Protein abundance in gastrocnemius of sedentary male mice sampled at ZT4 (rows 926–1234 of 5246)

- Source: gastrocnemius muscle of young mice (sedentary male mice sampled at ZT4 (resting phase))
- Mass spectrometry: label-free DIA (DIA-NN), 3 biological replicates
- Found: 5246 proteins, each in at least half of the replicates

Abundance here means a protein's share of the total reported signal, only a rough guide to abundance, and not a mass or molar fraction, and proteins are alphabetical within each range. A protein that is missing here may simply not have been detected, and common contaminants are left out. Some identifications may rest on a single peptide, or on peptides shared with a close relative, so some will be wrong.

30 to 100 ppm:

| Gene | Protein |
| --- | --- |
| Abcd1 | ATP-binding cassette sub-family D member 1 |
| Acad12 | Acyl-Coenzyme A dehydrogenase family, member 12 |
| Acad9 | Complex I assembly factor ACAD9, mitochondrial |
| Actn4 | Alpha-actinin-4 |
| Acyp1 | Acylphosphatase-1 |
| Adipoq | Adiponectin |
| Adk | Adenosine kinase |
| Adprh | ADP-ribosylhydrolase ARH1 |
| Ago2 | Protein argonaute-2 |
| Ahsa1 | Activator of 90 kDa heat shock protein ATPase homolog 1 |
| Akr1a1 | Aldo-keto reductase family 1 member A1 |
| Aldh1a1 | Aldehyde dehydrogenase 1A1 |
| Aldh7a1 | Alpha-aminoadipic semialdehyde dehydrogenase |
| Alpk3 | Alpha-protein kinase 3 |
| Api5 | Apoptosis inhibitor 5 |
| Apool | MICOS complex subunit Mic27 |
| Arl8b | ADP-ribosylation factor-like protein 8B |
| Aspscr1 | Tether containing UBX domain for GLUT4 |
| Atp1a1 | Sodium/potassium-transporting ATPase subunit alpha-1 |
| Atp5mc1 | ATP synthase F(0) complex subunit C1, mitochondrial |
| Atp6v0d1 | V-type proton ATPase subunit d 1 |
| Atp6v1e1 | V-type proton ATPase subunit E 1 |
| Bax | Apoptosis regulator BAX |
| Bckdha | 2-oxoisovalerate dehydrogenase subunit alpha |
| Bola1 | BolA-like protein 1 |
| Bola2 | BolA-like protein 2 |
| Bzw1 | eIF5-mimic protein 2 |
| Bzw2 | eIF5-mimic protein 1 |
| Calu | Calumenin |
| Camk2d | calcium/calmodulin-dependent protein kinase |
| Canx | Calnexin |
| Cap2 | Adenylyl cyclase-associated protein 2 |
| Caprin1 | Caprin-1 |
| Cars1 | Cysteine--tRNA ligase, cytoplasmic |
| Cavin2 | Caveolae-associated protein 2 |
| Cbr4 | 3-oxoacyl-[acyl-carrier-protein] reductase |
| Cct2 | T-complex protein 1 subunit beta |
| Cct7 | T-complex protein 1 subunit eta |
| Cct8 | T-complex protein 1 subunit theta |
| Cd81 | CD81 antigen |
| Cdipt | CDP-diacylglycerol--inositol 3-phosphatidyltransferase |
| Cdv3 | Protein CDV3 |
| Cfb | Complement factor B |
| Chmp3 | Charged multivesicular body protein 3 |
| Clybl | Citramalyl-CoA lyase, mitochondrial |
| Cmpk1 | UMP-CMP kinase |
| Cmpk2 | UMP-CMP kinase 2, mitochondrial |
| Cmya5 | Cardiomyopathy-associated protein 5 |
| Cntfr | Ciliary neurotrophic factor receptor subunit alpha |
| Col4a1 | Collagen alpha-1(IV) chain |
| Cops3 | COP9 signalosome complex subunit 3 |
| Cops4 | COP9 signalosome complex subunit 4 |
| Cops6 | COP9 signalosome complex subunit 6 |
| Coq3 | Ubiquinone biosynthesis O-methyltransferase, mitochondrial |
| Coq7 | NADPH-dependent 3-demethoxyubiquinone 3-hydroxylase, mitochondrial |
| Crip1 | Cysteine-rich protein 1 |
| Crk | Adapter molecule crk |
| Cse1l | Exportin-2 |
| Cst3 | Cystatin-C |
| Cstb | Cystatin-B |
| Ctif | CBP80/20-dependent translation initiation factor |
| Czib | CXXC motif containing zinc binding protein |
| Dbt | Lipoamide acyltransferase component of branched-chain alpha-keto acid dehydrogenase complex, mitochondrial |
| Dctn2 | Dynactin subunit 2 |
| Dcun1d2 | DCN1-like protein 2 |
| Ddb1 | DNA damage-binding protein 1 |
| Ddost | Dolichyl-diphosphooligosaccharide--protein glycosyltransferase 48 kDa subunit |
| Ddx5 | Probable ATP-dependent RNA helicase DDX5 |
| Dnaja4 | DnaJ homolog subfamily A member 4 |
| Dnajb2 | DnaJ homolog subfamily B member 2 |
| Dnajc11 | DnaJ homolog subfamily C member 11 |
| Dpysl2 | Dihydropyrimidinase-related protein 2 |
| Dr1 | Protein Dr1 |
| Dtna | Dystrobrevin |
| Dysf | Dysferlin |
| Eci2 | Enoyl-CoA delta isomerase 2 |
| Ecpas | Proteasome adapter and scaffold protein ECM29 |
| Eftud2 | 116 kDa U5 small nuclear ribonucleoprotein component |
| Eif2s3y | Eukaryotic translation initiation factor 2 subunit 3, Y-linked |
| Eif3j1/Eif3j2 | Eukaryotic translation initiation factor 3 subunit J-A |
| Eif4e | Eukaryotic translation initiation factor 4E |
| Eif4e3 | Eukaryotic translation initiation factor 4E type 3 |
| Eml1 | Echinoderm microtubule associated protein like 1 |
| Endog | Endonuclease G, mitochondrial |
| Enoph1 | Enolase-phosphatase E1 |
| Ensa | Alpha-endosulfine |
| Erp44 | Endoplasmic reticulum resident protein 44 |
| Ethe1 | Persulfide dioxygenase ETHE1, mitochondrial |
| Fabp5 | Fatty acid-binding protein 5 |
| Fam98a | Protein FAM98A |
| Flot1 | Flotillin-1 |
| Fn3k | Fructosamine-3-kinase |
| Fsd2 | Fibronectin type III and SPRY domain-containing protein 2 |
| Fth1 | Ferritin heavy chain |
| Gclc | Glutamate--cysteine ligase catalytic subunit |
| Glo1 | Lactoylglutathione lyase |
| Gm56451 | Predicted gene, 56451 |
| Gnb2 | Guanine nucleotide-binding protein G(I)/G(S)/G(T) subunit beta-2 |
| Gpcpd1 | Glycerophosphocholine phosphodiesterase GPCPD1 |
| Gpd1l | Glycerol-3-phosphate dehydrogenase 1-like protein |
| Gphn | Gephyrin |
| Grb2 | Growth factor receptor-bound protein 2 |
| Gspt1 | Eukaryotic peptide chain release factor GTP-binding subunit ERF3A |
| Gstm7 | Glutathione S-transferase Mu 7 |
| Hagh | Hydroxyacylglutathione hydrolase, mitochondrial |
| Hand2 | Heart- and neural crest derivatives-expressed protein 2 |
| Hip1 | Huntingtin-interacting protein 1 |
| Hnrnpab | Heterogeneous nuclear ribonucleoprotein A/B |
| Hnrnpc | RRM domain-containing protein |
| Hnrnpd | Heterogeneous nuclear ribonucleoprotein D0 |
| Hnrnpu | Heterogeneous nuclear ribonucleoprotein U |
| Homer1 | Homer protein homolog 1 |
| Hsd17b8 | (3R)-3-hydroxyacyl-CoA dehydrogenase |
| Hsp90aa1 | Heat shock protein HSP 90-alpha |
| Hspa1b | Heat shock 70 kDa protein 1B |
| Idh1 | Isocitrate dehydrogenase [NADP] cytoplasmic |
| Inmt | Indolethylamine N-methyltransferase |
| Itpa | Inosine triphosphate pyrophosphatase |
| Kpna4 | Importin subunit alpha-3 |
| Kpnb1 | Importin subunit beta-1 |
| Lamb2 | Laminin subunit beta-2 |
| Lancl1 | Glutathione S-transferase LANCL1 |
| Lmnb1 | Lamin-B1 |
| Lmnb2 | Lamin-B2 |
| Lpl | Lipoprotein lipase |
| Lrba | Lipopolysaccharide-responsive and beige-like anchor protein |
| Ly6c1 | Lymphocyte antigen 6C1 |
| Man2a2 | Alpha-mannosidase 2x |
| Map2k1 | Dual specificity mitogen-activated protein kinase kinase 1 |
| Map2k3 | Dual specificity mitogen-activated protein kinase kinase 3 |
| Mapk14 | Mitogen-activated protein kinase 14 |
| Mapre3 | Microtubule-associated protein RP/EB family member 3 |
| Mapt | Microtubule-associated protein tau |
| Mat2a | S-adenosylmethionine synthase isoform type-2 |
| Mavs | Mitochondrial antiviral-signaling protein |
| Mcts1 | Malignant T-cell-amplified sequence 1 |
| Mdp1 | Magnesium-dependent phosphatase 1 |
| Me3 | NADP-dependent malic enzyme, mitochondrial |
| Metap1 | Methionine aminopeptidase 1 |
| Mettl21c | Protein-lysine methyltransferase METTL21C |
| Mgst1 | Microsomal glutathione S-transferase 1 |
| Mgst3 | Glutathione S-transferase 3, mitochondrial |
| Micos10 | MICOS complex subunit Mic10 |
| Micos13 | MICOS complex subunit MIC13 |
| Mrc1 | Macrophage mannose receptor 1 |
| Msrb3 | Methionine-R-sulfoxide reductase B3, mitochondrial |
| Mtnd5 | NADH-ubiquinone oxidoreductase chain 5 |
| Mustn1 | Musculoskeletal embryonic nuclear protein 1 |
| Mvp | Major vault protein |
| Myl6b | Myosin light chain 6B |
| Mylk | Myosin light chain kinase, smooth muscle |
| Myo18a | Unconventional myosin-XVIIIa |
| Naxd | ATP-dependent (S)-NAD(P)H-hydrate dehydratase |
| Nid2 | Nidogen-2 |
| Nlrx1 | NLR family member X1 |
| Nmd3 | 60S ribosomal export protein NMD3 |
| Nqo1 | NAD(P)H dehydrogenase [quinone] 1 |
| Nrap | Nebulin-related-anchoring protein |
| Nubpl | Iron-sulfur cluster transfer protein NUBPL |
| Ociad2 | OCIA domain-containing protein 2 |
| Oplah | 5-oxoprolinase |
| Osgep | N(6)-L-threonylcarbamoyladenine synthase |
| Pafah1b1 | Platelet-activating factor acetylhydrolase IB subunit beta |
| Pdcd6ip | Programmed cell death 6-interacting protein |
| Pdia6 | Protein disulfide-isomerase A6 |
| Pgd | 6-phosphogluconate dehydrogenase, decarboxylating |
| Pgls | 6-phosphogluconolactonase |
| Plpbp | Pyridoxal phosphate homeostasis protein |
| Pls3 | Plastin-3 |
| Ppp1r12b | Protein phosphatase 1 regulatory subunit |
| Ppp1r7 | Protein phosphatase 1 regulatory subunit 7 |
| Ppp2cb | Serine/threonine-protein phosphatase 2A catalytic subunit beta isoform |
| Ppp6c | Serine/threonine-protein phosphatase 6 catalytic subunit |
| Prkab2 | 5'-AMP-activated protein kinase subunit beta-2 |
| Prkacb | cAMP-dependent protein kinase catalytic subunit beta |
| Prkar1a | cAMP-dependent protein kinase type I-alpha regulatory subunit |
| Prmt1 | Protein arginine N-methyltransferase 1 |
| Prune1 | Exopolyphosphatase PRUNE1 |
| Psmc3 | 26S proteasome regulatory subunit 6A |
| Psmc4 | 26S proteasome regulatory subunit 6B |
| Psmd14 | 26S proteasome non-ATPase regulatory subunit 14 |
| Psmd6 | 26S proteasome non-ATPase regulatory subunit 6 |
| Psmd8 | 26S proteasome non-ATPase regulatory subunit 8 |
| Ptges3 | Prostaglandin E synthase 3 |
| Ptrh2 | Peptidyl-tRNA hydrolase 2, mitochondrial |
| Qars1 | Glutaminyl-tRNA synthetase 1 |
| Rab18 | Ras-related protein Rab-18 |
| Rab8a | Ras-related protein Rab-8A |
| Ranbp2 | E3 SUMO-protein ligase RanBP2 |
| Rap1b | Ras-related protein Rap-1b |
| Reep1 | Receptor expression-enhancing protein |
| Rhoa | Transforming protein RhoA |
| Rhob | Rho-related GTP-binding protein RhoB |
| Rnf7 | RING-box protein 2 |
| Romo1 | Reactive oxygen species modulator 1 |
| Rpl10 | Large ribosomal subunit protein uL16 |
| Rpl13a | Large ribosomal subunit protein uL13 |
| Rpl18a | Large ribosomal subunit protein eL20 |
| Rpl26 | Large ribosomal subunit protein uL24 |
| Rpl35a | Large ribosomal subunit protein eL33 |
| Rpl8 | Large ribosomal subunit protein uL2 |
| Rpn2 | Dolichyl-diphosphooligosaccharide--protein glycosyltransferase subunit 2 |
| Rps17 | Small ribosomal subunit protein eS17 |
| Rps21 | Small ribosomal subunit protein eS21 |
| Rps6 | Small ribosomal subunit protein eS6 |
| Rsu1 | Ras suppressor protein 1 |
| Ruvbl2 | RuvB-like 2 |
| Sars1 | Serine--tRNA ligase, cytoplasmic |
| Sdr39u1 | Epimerase family protein SDR39U1 |
| Sec61a2 | Protein transport protein Sec61 subunit alpha isoform 2 |
| Sec61b | Protein transport protein Sec61 subunit beta |
| Selenbp1 | Methanethiol oxidase |
| Serbp1 | SERPINE1 mRNA-binding protein 1 |
| Sh3glb1 | Endophilin-B1 |
| Slc44a2 | Choline transporter-like protein 2 |
| Snd1 | Staphylococcal nuclease domain-containing protein 1 |
| Spcs1 | Signal peptidase complex subunit 1 |
| Strap | Serine-threonine kinase receptor-associated protein |
| Sun2 | SUN domain-containing protein 2 |
| Surf4 | Surfeit locus protein 4 |
| Tars3 | Threonine--tRNA ligase 2, cytoplasmic |
| Tbc1d1 | TBC1 domain family member 1 |
| Tgm2 | Protein-glutamine gamma-glutamyltransferase 2 |
| Timm8a1 | Mitochondrial import inner membrane translocase subunit Tim8 A |
| Tm6sf1 | Transmembrane 6 superfamily member 1 |
| Tmem233 | Transmembrane protein 233 |
| Tpp2 | Tripeptidyl-peptidase 2 |
| Tspan8 | Tetraspanin-8 |
| Tubb2a | Tubulin beta-2A chain |
| Twf2 | Twinfilin-2 |
| Txnl1 | Thioredoxin-like protein 1 |
| U2af2 | Splicing factor U2AF 65 kDa subunit |
| Ubac1 | Ubiquitin-associated domain-containing protein 1 |
| Ube2k | Ubiquitin-conjugating enzyme E2 K |
| Ufc1 | Ubiquitin-fold modifier-conjugating enzyme 1 |
| Ufm1 | Ubiquitin-fold modifier 1 |
| Uggt1 | UDP-glucose:glycoprotein glucosyltransferase 1 |
| Uso1 | General vesicular transport factor p115 |
| Vars1 | Valine--tRNA ligase |
| Vbp1 | Prefoldin subunit 3 |
| Vps26a | Vacuolar protein sorting-associated protein 26A |
| Vps35 | Vacuolar protein sorting-associated protein 35 |
| Wfs1 | Wolframin |
| Ybx1 | Y-box-binding protein 1 |
| Ywhab | 14-3-3 protein beta/alpha |
| Ywhaq | 14-3-3 protein theta |

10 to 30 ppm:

| Gene | Name |
| --- | --- |
| Arpc4 | Actin-related protein 2/3 complex subunit 4 |
| Atg7 | Ubiquitin-like modifier-activating enzyme ATG7 |
| Bag1 | BAG family molecular chaperone regulator 1 |
| Bcap31 | B-cell receptor-associated protein 31 |
| Cnih4 | Protein cornichon homolog 4 |
| Comt | Catechol O-methyltransferase |
| Coq5 | 2-methoxy-6-polyprenyl-1,4-benzoquinol methylase, mitochondrial |
| Cryz | Quinone oxidoreductase |
| Cul5 | Cullin-5 |
| Dhx9 | ATP-dependent RNA helicase A |
| E0CYV9 | Uncharacterized protein C4orf54 homolog |
| Ehd3 | EH domain-containing protein 3 |
| Eif3m | Eukaryotic translation initiation factor 3 subunit M |
| Eif4b | Eukaryotic translation initiation factor 4B |
| Emc1 | ER membrane protein complex subunit 1 |
| Epm2aip1 | EPM2A-interacting protein 1 |
| Fhod1 | FH1/FH2 domain-containing protein 1 |
| Fnta | Protein farnesyltransferase/geranylgeranyltransferase type-1 subunit alpha |
| Glrx5 | Glutaredoxin-related protein 5, mitochondrial |
| Gpx1 | Glutathione peroxidase 1 |
| Hnrnph1 | Heterogeneous nuclear ribonucleoprotein H |
| Hsph1 | Heat shock protein 105 kDa |
| Hyou1 | Hypoxia up-regulated protein 1 |
| Iars2 | Isoleucine--tRNA ligase, mitochondrial |
| Ier3ip1 | Immediate early response 3-interacting protein 1 |
| Ilk | Scaffold protein ILK |
| Ipo5 | Importin-5 |
| Itgb1 | Integrin beta-1 |
| Kif5b | Kinesin-1 heavy chain |
| Lars2 | Probable leucine--tRNA ligase, mitochondrial |
| Lypla2 | Acyl-protein thioesterase 2 |
| Map2k4 | Dual specificity mitogen-activated protein kinase kinase 4 |
| Map3k20 | Protein kinase domain-containing protein |
| Mlec | Malectin |
| Mtch1 | Mitochondrial carrier homolog 1 |
| Mtfp1 | Mitochondrial fission process protein 1 |
| Mtx2 | Metaxin-2 |
| Nek7 | Serine/threonine-protein kinase Nek7 |
| Nfs1 | Cysteine desulfurase |
| Npm1 | Nucleophosmin |
| Nqo2 | Ribosyldihydronicotinamide dehydrogenase [quinone] |
| Opa1 | Dynamin-type G domain-containing protein |
| Pdk1 | [Pyruvate dehydrogenase (acetyl-transferring)] kinase isozyme 1, mitochondrial |
| Pdlim1 | PDZ and LIM domain protein 1 |
| Pkia | cAMP-dependent protein kinase inhibitor alpha |
| Pmpca | Mitochondrial-processing peptidase subunit alpha |
| Pmpcb | Mitochondrial-processing peptidase subunit beta |
| Ppif | Peptidyl-prolyl cis-trans isomerase F, mitochondrial |
| Ppp2ca | Serine/threonine-protein phosphatase 2A catalytic subunit alpha isoform |
| Ptp4a3 | Protein tyrosine phosphatase type IVA 3 |
| Rmdn1 | Regulator of microtubule dynamics protein 1 |
| Rpl28 | Large ribosomal subunit protein eL28 |
| Rps24 | Small ribosomal subunit protein eS24 |
| Rraga | Ras-related GTP-binding protein A |
| Sbk2 | Serine/threonine-protein kinase SBK2 |
| Septin2 | Septin-2 |
| Snx2 | Sorting nexin-2 |
| Suclg2 | Succinate--CoA ligase [GDP-forming] subunit beta, mitochondrial |
| Tmco1 | Calcium load-activated calcium channel |
| Tmpo | Lamina-associated polypeptide 2, isoforms alpha/zeta |
| Tst | Thiosulfate sulfurtransferase |
| Txlnb | Beta-taxilin |
| Utrn | Utrophin |